LPU83_1454 (Transmembrane protein), Rhizobium favelukesii [W6R778]

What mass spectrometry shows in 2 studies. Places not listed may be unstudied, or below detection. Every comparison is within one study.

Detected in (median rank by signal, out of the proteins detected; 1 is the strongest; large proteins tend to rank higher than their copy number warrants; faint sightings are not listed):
cultured cells | rank 460 of 3300 (1 study)

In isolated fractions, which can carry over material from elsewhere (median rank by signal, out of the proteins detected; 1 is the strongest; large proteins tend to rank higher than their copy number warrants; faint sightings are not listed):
cultured cells, culture medium | rank 94 of 1000 (1 study)
cultured cells, cytosol | rank 210 of 1800 (1 study)
cultured cells, membranes | rank 650 of 2800 (1 study)